Xenopus tropicalis krt50 – keratin-3, type I cytoskeletal 51 kDa

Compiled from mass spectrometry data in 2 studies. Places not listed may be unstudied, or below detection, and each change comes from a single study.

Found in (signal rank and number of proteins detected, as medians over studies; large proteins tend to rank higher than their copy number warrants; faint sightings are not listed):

- toe tip with claw — no. 6 of 2100 (1 study)
- toe tip — no. 8 of 2300 (1 study)
- stratum corneum — no. 190 of 290 (1 study)

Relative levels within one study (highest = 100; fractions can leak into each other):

- toe tip with claw 100, toe tip 25, back skin 1

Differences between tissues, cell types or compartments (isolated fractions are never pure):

- clawless outer toe tips vs back skin — Xenopus tropicalis — 28-fold higher (n=3)
- clawed inner toe tips vs back skin — Xenopus tropicalis — 120-fold higher (n=3)